**Asn-Pro**

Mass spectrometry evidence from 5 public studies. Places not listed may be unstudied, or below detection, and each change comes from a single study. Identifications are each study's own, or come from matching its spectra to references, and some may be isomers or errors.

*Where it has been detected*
• jejunum lumen (Homo sapiens)  1 study
• intestinal lumen (Homo sapiens)  1 study
• stool (Homo sapiens)  1 study
• A549 cells (Homo sapiens)  1 study
• A549 cells (Homo sapiens with Rickettsia parkeri)  1 study
• feces (Homo sapiens)  1 study

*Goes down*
• magnet-purified trophozoite-stage Plasmodium falciparum 3D7-infected human red blood cells; compound 25 vs DMSO: 2.2x (n=4)